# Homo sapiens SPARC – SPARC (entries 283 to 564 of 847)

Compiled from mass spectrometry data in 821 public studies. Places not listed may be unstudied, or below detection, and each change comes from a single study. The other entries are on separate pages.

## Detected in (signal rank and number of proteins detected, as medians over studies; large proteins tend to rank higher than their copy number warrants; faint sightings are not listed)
meninges  rank 1700 of 3100 (1 study)
HFFF2 cells (Homo sapiens with Human betaherpesvirus 5)  rank 2400 of 6800 (1 study)
SK-MEL-2 cells  rank 2400 of 6600 (1 study)
motor cortex  rank 1600 of 3000 (1 study)
dermal lymphatic endothelial cells  rank 2000 of 4600 (1 study)
pancreatic tumor epithelium  rank 1700 of 3200 (1 study)
Huh7 cells (Homo sapiens with Severe acute respiratory syndrome coronavirus 2)  rank 2000 of 4200 (1 study)
left atrium  rank 2200 of 5300 (1 study)
placental villi (Homo sapiens with Zika virus)  rank 1700 of 3200 (1 study)
adrenal medulla  rank 1500 of 2400 (1 study)
endometrium  rank 2000 of 4000 (1 study)
liver spheroids  rank 2400 of 5900 (1 study)
colorectal tumor  rank 2000 of 4000 (3 studies, 1700 to 2200)
brainstem organoids  rank 1700 of 3000 (1 study)
iPSC-derived neuronal cells  rank 2800 of 7600 (1 study)
lung  rank 2000 of 4000 (6 studies, 850 to 3500)
embryonic stem cells  rank 2900 of 8100 (4 studies, 1700 to 3900)
HFF-1 cells (Homo sapiens with Human betaherpesvirus 5)  rank 2300 of 5100 (1 study)
AML blasts  rank 2300 of 5000 (1 study)
cerebellum  rank 1800 of 3300 (3 studies, 1800 to 1900)
pancreatic stellate cells  rank 1700 of 2600 (2 studies, 370 to 2900)
iPSC-derived neurons  rank 2600 of 6600 (3 studies, 1700 to 4200)
ACH-3P cells  rank 1700 of 2600 (1 study)
CD34+ bone marrow cells  rank 2100 of 4100 (1 study)
sperm  rank 2200 of 4500 (4 studies, 1500 to 2500)
OVCAR-8 cells  rank 2700 of 6600 (1 study)
SH-SY5Y cells  rank 3000 of 8000 (4 studies, 2400 to 6300)
patient-derived tumoroids  rank 2700 of 6600 (1 study)
neural stem cell spheroids  rank 1700 of 2600 (1 study)
iPS cells  rank 2900 of 7100 (2 studies, 2200 to 3600)
breast  rank 2200 of 4200 (2 studies, 1300 to 3100)
spleen  rank 1900 of 3200 (1 study)
PC-3 cells  rank 2900 of 7200 (2 studies, 2500 to 3300)
muscle-tendon tissue  rank 1900 of 3000 (1 study)
SK-N-SH cells (Homo sapiens with West Nile virus)  rank 1900 of 3200 (1 study)
renal proximal tubular epithelial cells (Homo sapiens with BK polyomavirus)  rank 3000 of 7500 (1 study)
trophectoderm stem cells  rank 1900 of 3000 (1 study)
T2 cells  rank 2400 of 4700 (1 study)
diffuse intrinsic pontine glioma cells  rank 1800 of 2600 (1 study)
H4 cells  rank 2500 of 5100 (1 study)
microglia  rank 3000 of 7200 (1 study)
HMEC-1 cells  rank 2000 of 3300 (1 study)
renal proximal tubular epithelial cells  rank 3000 of 7500 (1 study)
liver  rank 2400 of 4800 (5 studies, 810 to 3900)
K029A cells  rank 2900 of 6600 (1 study)
lung microvascular endothelial cells  rank 2400 of 4600 (1 study)
kidney  rank 2400 of 4500 (3 studies, 2000 to 3600)
perirhinal cortex  rank 2500 of 4900 (1 study)
1321N1 cells  rank 3700 of 11000 (1 study)
placental villi  rank 2100 of 3200 (1 study)
NCI-H838 cells  rank 2000 of 3100 (1 study)
skin tumor  rank 2900 of 6500 (1 study)
blood  rank 2100 of 3400 (1 study)
SD-1 cells  rank 2700 of 5700 (1 study)
left ventricle  rank 2700 of 5600 (4 studies, 740 to 3200)
temporal artery  rank 2400 of 4200 (1 study)
CHME3 cells  rank 2200 of 3800 (1 study)
OPM-2 cells  rank 3300 of 8100 (1 study)
hippocampus  rank 2400 of 4200 (3 studies, 2300 to 2500)
iPSC-derived midbrain progenitor cells  rank 3000 of 6700 (1 study)
JHOC-5 cells  rank 2600 of 5100 (1 study)
interventricular septum  rank 2700 of 5400 (1 study)
esophagus  rank 2300 of 3800 (2 studies, 910 to 3700)
LPS141 cells  rank 3000 of 6600 (1 study)
occipital artery  rank 2400 of 4200 (1 study)
SKM-1 cells  rank 2900 of 6000 (1 study)
OVCAR-3 cells  rank 3200 of 7300 (1 study)
urinary bladder  rank 2600 of 4600 (1 study)
frontal cortex  rank 2400 of 4100 (1 study)
pancreas  rank 3000 of 6400 (2 studies, 3000 to 3100)
T24 cells  rank 3000 of 6100 (2 studies, 1000 to 4900)
neural progenitor cells  rank 2900 of 5700 (5 studies, 800 to 4000)
peripheral blood leukemia cells  rank 2900 of 5600 (3 studies, 2200 to 3200)
peripheral blood AML blasts  rank 2900 of 5500 (1 study)
THP-1 cells  rank 3100 of 6300 (4 studies, 1400 to 4400)
ChiPS4 cells  rank 2400 of 3900 (1 study)
A2780 cells  rank 3400 of 7600 (2 studies, 2500 to 4400)
Hep3B2.1-7 cells  rank 3200 of 6600 (1 study)
pluripotent stem cell-derived neurons  rank 2500 of 4100 (1 study)
HEL cells  rank 3000 of 5500 (1 study)
LM2 cells  rank 3400 of 7400 (1 study)
SK-N-SH cells (Homo sapiens with Severe acute respiratory syndrome coronavirus 2)  rank 2700 of 4600 (1 study)
BeWo b30 cells  rank 2300 of 3300 (1 study)
adrenal gland  rank 3400 of 6900 (2 studies, 1600 to 5100)
CA1 region of hippocampus  rank 2900 of 5300 (1 study)
tumor pericytes  rank 3000 of 5600 (1 study)
right atrium  rank 2900 of 5200 (2 studies)
cerebral cortex  rank 3000 of 5600 (3 studies, 1800 to 3300)
Kasumi-1 cells  rank 3000 of 5200 (2 studies, 2100 to 3800)
organotypic epidermis  rank 3400 of 6700 (1 study)
SK-OV-3 cells  rank 2900 of 4900 (2 studies, 2800 to 2900)
white matter  rank 3000 of 5200 (2 studies, 1500 to 4500)
stem cell-derived cerebral organoids  rank 3100 of 5600 (1 study)
Huh7 xenograft tumor (Homo sapiens with Mus musculus)  rank 2800 of 4400 (1 study)
colon mucosa  rank 3000 of 4900 (1 study)
keratinocytes  rank 2700 of 4000 (3 studies, 1100 to 2800)
trophectoderm-like cells  rank 4000 of 8600 (1 study)
entorhinal cortex  rank 3000 of 4800 (1 study)
brainstem  rank 2700 of 4000 (1 study)
heart  rank 2800 of 4400 (1 study)
PNT1A cells  rank 3200 of 5300 (1 study)
SUM159PT cells  rank 3400 of 6200 (2 studies, 2000 to 4900)
143B cells  rank 2900 of 4500 (1 study)
osteosarcoma cells  rank 3700 of 7100 (1 study)
bronchial epithelial cells  rank 3300 of 5500 (1 study)
SW1990 cells  rank 3700 of 7000 (1 study)
Merkel cell carcinoma xenograft tumor (Homo sapiens with Mus musculus)  rank 4600 of 11000 (1 study)
naive pluripotent stem cells  rank 2900 of 4300 (1 study)
bronchial epithelial cells (Homo sapiens with Severe acute respiratory syndrome-related coronavirus)  rank 3300 of 5400 (1 study)
2-cell embryo  rank 3500 of 6100 (1 study)
enteroids  rank 3600 of 6300 (1 study)
gastric cancer cell lines  rank 3900 of 7500 (1 study)
anterior lens capsule  rank 3300 of 5500 (1 study)
bronchial epithelial cells (Homo sapiens with Severe acute respiratory syndrome coronavirus 2)  rank 3300 of 5400 (1 study)
K562 cells  rank 3700 of 6500 (2 studies, 3200 to 4200)
PANC-1 cells  rank 4100 of 7800 (3 studies, 3000 to 4600)
exocrine pancreas parenchyma  rank 3500 of 5900 (1 study)
vertebra bone marrow  rank 3400 of 5400 (1 study)
pelvis bone marrow  rank 3500 of 5500 (1 study)
ES-2 cells  rank 3300 of 4800 (1 study)
HepG2 cells  rank 4000 of 7100 (2 studies, 2900 to 5100)
HBEC3-KT cells  rank 3200 of 4600 (1 study)
SK-N-BE(2) cells  rank 3500 of 5600 (1 study)
THP-1 macrophages  rank 3600 of 5600 (1 study)
pluripotent stem cells  rank 3600 of 5600 (1 study)
HEK293 cells  rank 4300 of 7900 (6 studies, 830 to 5800)
hippocampal graft (Homo sapiens with Mus musculus)  rank 4300 of 7600 (1 study)
QBI-293 cells  rank 4100 of 7000 (1 study)
double-positive cells  rank 3800 of 5800 (1 study)
EA.hy926 cells  rank 4500 of 7900 (2 studies, 3400 to 5500)
pancreatic neuroendocrine neoplasm  rank 4300 of 7000 (1 study)
HAP1 cells  rank 4300 of 7100 (1 study)
kidney tubulointerstitium  rank 4200 of 6800 (1 study)
TIG-3 cells  rank 4200 of 6700 (1 study)
giant cell tumor of bone cells  rank 4400 of 7000 (1 study)
soleus muscle  rank 4000 of 5800 (1 study)
Huh7 cells  rank 4700 of 8200 (5 studies, 1600 to 5500)
testis  rank 4000 of 5700 (1 study)
SKOV3-IP1 cells  rank 4200 of 6300 (1 study)
HEK293T cells  rank 4500 of 7100 (4 studies, 720 to 7000)
mobilized peripheral blood CD34+ cells  rank 5300 of 8300 (1 study)
iPSC-derived dopaminergic neurons  rank 5500 of 8800 (1 study)

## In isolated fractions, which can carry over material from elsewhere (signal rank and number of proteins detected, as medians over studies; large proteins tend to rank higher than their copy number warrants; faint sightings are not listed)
myotubes, culture medium  rank 1 of 2500 (1 study)
mesenchymal stromal cells, extracellular vesicles  rank 1 of 2200 (1 study)
induced pluripotent stem cells, culture medium  rank 1 of 1600 (1 study)
Man-13 embryonic stem cells, culture medium  rank 2 of 2300 (1 study)
iPSC-derived astrocytes, culture medium  rank 4 of 3100 (1 study)
hBMSC-TERT cells, culture medium  rank 1 of 180 (1 study)
stem cells from human exfoliated deciduous teeth, culture medium  rank 4 of 2100 (1 study)
bone marrow mesenchymal stromal cells, culture medium  rank 3 of 1100 (2 studies, 2 to 4)
Wharton's jelly mesenchymal stem cells, culture medium  rank 1 of 120 (1 study)
HUVEC, culture medium  rank 7 of 3100 (1 study)
pancreatic stellate cells, culture medium  rank 6 of 2100 (1 study)
HCC4006 cells, culture medium  rank 4 of 850 (1 study)
U251 cells, culture medium  rank 2 of 200 (1 study)
keratinocytes, culture medium  rank 6 of 1400 (2 studies, 5 to 7)
mesenchymal stem cells, culture medium  rank 5 of 950 (1 study)
amniotic epithelial cells, culture medium  rank 5 of 890 (1 study)
adipose-derived mesenchymal stem cells, culture medium  rank 3 of 270 (1 study)
amniotic mesenchymal stem cells, culture medium  rank 6 of 970 (1 study)
dental pulp stem cells, culture medium  rank 14 of 2300 (1 study)
mesenchymal progenitors, culture medium  rank 4 of 190 (1 study)
cardiac fibroblasts, culture medium  rank 4 of 160 (1 study)
T98G cells, culture medium  rank 7 of 450 (1 study)
iPSC-derived cardiomyocytes, culture medium  rank 13 of 1500 (1 study)
ASC52telo cells, extracellular vesicles  rank 21 of 3700 (1 study)
adipocytes, culture medium  rank 14 of 1600 (1 study)
endometrial stromal cells, culture medium  rank 9 of 620 (1 study)
platelet releasate, secreted proteins  rank 5 of 170 (1 study)
mesenchymal stromal cells, culture medium  rank 5 of 150 (1 study)
LN-229 cells, culture medium  rank 6 of 200 (1 study)
dermal fibroblasts, culture medium  rank 10 of 540 (3 studies, 5 to 93)
adipose-derived mesenchymal stromal cells, culture medium  rank 14 of 870 (4 studies, 7 to 25)
cerebral organoids, culture medium  rank 5 of 79 (1 study)
osteochondral explant culture medium, culture medium  rank 12 of 450 (1 study)
cancer-associated fibroblasts, culture medium  rank 30 of 2300 (2 studies, 27 to 33)
BT-549 cells, extracellular vesicles  rank 7 of 110 (1 study)
HBEC34-KT cells, culture medium  rank 26 of 1400 (1 study)
blood vessel organoids, secretome  rank 16 of 510 (1 study)
platelets, secretome  rank 31 of 1900 (1 study)
IMR-90 cells, culture medium  rank 12 of 270 (1 study)
SW1573 cells, culture medium  rank 23 of 970 (1 study)
articular cartilage explants, culture medium  rank 16 of 460 (1 study)
WI-26 fibroblasts, culture medium  rank 37 of 2000 (1 study)
HS-5 cells, culture medium  rank 38 of 1900 (1 study)
adipose-derived stem cells, culture medium  rank 24 of 700 (1 study)
RPE-1 cells, culture medium  rank 19 of 410 (1 study)
glioblastoma cells, culture medium  rank 46 of 2300 (2 studies, 3 to 90)
HUVEC, extracellular matrix deposit  rank 44 of 1700 (1 study)
bone marrow mesenchymal stem cells, culture medium  rank 30 of 760 (2 studies, 4 to 56)
amniotic fluid, depleted of abundant proteins (Homo sapiens with Human cytomegalovirus)  rank 39 of 960 (1 study)
fibroblasts, culture medium  rank 32 of 510 (2 studies, 18 to 45)
LN-18 cells, culture medium  rank 34 of 510 (1 study)
leukocyte- and platelet-rich fibrin, culture medium  rank 45 of 900 (1 study)
N/TERT keratinocytes, culture medium  rank 41 of 740 (1 study)
NB-19 cells, culture medium  rank 45 of 750 (1 study)
HEK293T cells, culture medium  rank 69 of 1600 (1 study)
hTERT-RPE1 cells, culture medium  rank 45 of 540 (1 study)
1411H cells, culture medium  rank 66 of 990 (1 study)
Kelly cells, culture medium  rank 58 of 690 (1 study)
3D bone model, culture medium  rank 120 of 2300 (1 study)
THP-1 macrophages, culture medium  rank 88 of 1200 (1 study)
H2228 cells, culture medium  rank 95 of 1300 (1 study)
MRC-5 cells, extracellular vesicles  rank 79 of 830 (1 study)
glioma cells, extracellular vesicles  rank 87 of 980 (1 study)
aorta, anion exchange early peak  rank 97 of 1200 (1 study)
aqueous humor, depleted of abundant proteins  rank 67 of 530 (1 study)
tumoroids, culture medium  rank 81 of 760 (1 study)
HCC4011 cells, culture medium  rank 86 of 850 (1 study)
SW480 cells, culture medium  rank 220 of 5100 (1 study)
H1650 cells, culture medium  rank 89 of 730 (1 study)
HPDE H6c7 cells, culture medium  rank 80 of 510 (1 study)
HaCaT cells, culture medium  rank 110 of 890 (2 studies, 74 to 140)
ARPE-19 cells, early endosomes  rank 190 of 2600 (1 study)
H1975 cells, culture medium  rank 130 of 1200 (1 study)
cerebrospinal fluid, depleted of abundant proteins  rank 110 of 750 (3 studies, 110 to 130)
HCT116 cells, extracellular vesicles  rank 180 of 1800 (1 study)
blood plasma, extracellular vesicles  rank 160 of 1400 (6 studies, 99 to 520)
iPSC-derived astrocytes, extracellular vesicles (Homo sapiens with JC polyomavirus)  rank 260 of 3600 (1 study)
HEK293 cells, culture medium  rank 190 of 1900 (2 studies, 56 to 330)
HPDE cells, culture medium  rank 200 of 2000 (1 study)
MDA-MB-231 cells, extracellular vesicles  rank 180 of 1600 (2 studies, 140 to 210)
vascular smooth muscle cells, extracellular vesicles  rank 130 of 740 (1 study)
PANC-1 cells, culture medium  rank 190 of 1600 (1 study)
platelets, extracellular vesicles  rank 120 of 570 (2 studies, 90 to 150)
blood serum, depleted of abundant proteins  rank 140 of 740 (7 studies, 98 to 180)
glioblastoma cells, mitochondria-associated membranes  rank 440 of 7500 (1 study)
iPSC-derived astrocytes, extracellular vesicles  rank 310 of 3600 (1 study)
IMR-90 cells, soluble fraction  rank 450 of 7100 (1 study)
placenta, culture medium  rank 120 of 490 (1 study)
ascites, depleted of abundant proteins  rank 110 of 420 (1 study)
ARPE-19 cells, late endosomes  rank 280 of 2400 (1 study)
HCT116 cells, culture medium  rank 280 of 2400 (2 studies, 29 to 530)
pancreatic ductal adenocarcinoma cells, secretome  rank 320 of 3100 (1 study)
cardiac progenitor cells, extracellular vesicles  rank 190 of 1100 (1 study)
lung cancer cell lines, culture medium  rank 390 of 4100 (1 study)
blood plasma, depleted of abundant proteins  rank 250 of 1600 (5 studies, 230 to 370)
fibroblasts, mitochondria  rank 300 of 2300 (1 study)
MDA-MB-231 cells, culture medium  rank 270 of 1900 (2 studies, 150 to 400)
monocyte-derived macrophages, culture medium  rank 200 of 930 (1 study)
neuroblastoma tumoroids, culture medium  rank 230 of 1200 (1 study)
brain microvascular endothelial cells, extracellular vesicles  rank 330 of 2200 (2 studies, 170 to 490)
C91/PL cells, virions (Homo sapiens with Human T-lymphotropic virus 1)  rank 320 of 2100 (1 study)
engineered vascular tissue, ECM-enriched extract (guanidine)  rank 630 of 7800 (1 study)
IMR-90 cells, insoluble fraction  rank 610 of 7300 (1 study)
pancreatic cancer cell lines, culture medium  rank 460 of 4100 (1 study)
engineered vascular tissue, soluble extract  rank 650 of 8100 (1 study)
iPSC-derived cardiac fibroblast matrix, decellularized extracellular matrix  rank 560 of 5700 (1 study)
SK-N-AS cells, plasma membrane  rank 480 of 4400 (1 study)
cerebrospinal fluid, extracellular vesicles  rank 270 of 1300 (1 study)
aorta, anion exchange late peak  rank 270 of 1200 (1 study)
fibroblasts, mitochondria-enriched membranes  rank 460 of 3100 (1 study)
colorectal cancer organoids, culture medium  rank 510 of 3700 (1 study)
cerebral organoids, extracellular vesicles  rank 300 of 1300 (1 study)
LN-308 cells, culture medium  rank 280 of 1100 (1 study)
JEG-3 cells, extracellular vesicles (Homo sapiens with Zika virus)  rank 370 of 1600 (1 study)
HepG2 cells, culture medium  rank 310 of 1100 (1 study)
cerebrospinal fluid, bead-enriched fraction  rank 360 of 1500 (1 study)
MEG-01 cells, secretome  rank 510 of 2300 (1 study)
THP-1 cells, culture medium  rank 480 of 2000 (1 study)
BJ fibroblasts, protein aggregates  rank 430 of 1500 (1 study)
aorta, whole extract  rank 500 of 2000 (1 study)
foreskin fibroblasts, cytoplasm  rank 890 of 5900 (1 study)
JEG-3 cells, extracellular vesicles  rank 470 of 1600 (1 study)
AC16 cells, extracellular vesicles  rank 530 of 2000 (1 study)
BxPC-3 cells, culture medium  rank 670 of 2600 (1 study)
spinal cord, synaptoneurosomes  rank 1000 of 5500 (1 study)
fibroblasts, organelles  rank 1200 of 6700 (1 study)
HNSCC cell lines, culture medium  rank 830 of 3000 (1 study)
16HBE14o- cells, microvesicles  rank 950 of 3800 (1 study)
metastatic melanoma tissue, extracellular vesicles  rank 1200 of 6000 (1 study)
NB-EBC1 cells, plasma membrane  rank 1100 of 5000 (1 study)
cerebral cortex, microvessels  rank 1300 of 6100 (1 study)
fibroblasts, organelles (Homo sapiens with Murine respirovirus)  rank 1400 of 6700 (1 study)
U2OS cells, mitochondria-enriched membranes  rank 1200 of 3900 (1 study)
IMR-5 cells, plasma membrane  rank 1300 of 4500 (1 study)
retinal pigment epithelium, mitochondria-enriched fraction  rank 1200 of 4100 (1 study)
fibroblasts, nucleus  rank 1800 of 6600 (1 study)
fibroblasts, nucleus (Homo sapiens with Murine respirovirus)  rank 1900 of 6600 (1 study)

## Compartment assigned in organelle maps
endoplasmic reticulum (UniProt gives secreted and extracellular space)  MRC-5 cells, fibroblasts, SGBS adipocytes, CFBE41o- cells

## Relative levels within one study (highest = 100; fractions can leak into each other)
central nervous system cancer cell lines 100, thyroid cancer cells 42, autonomic ganglia cancer cell lines 40, skin cancer cell lines 36, down to esophagus cancer cell lines 4
MDA-MB-157 cells 100, SUM149PT cells 16, HCC1143 cells 11, HCC38 cells 11, down to T47D cells 8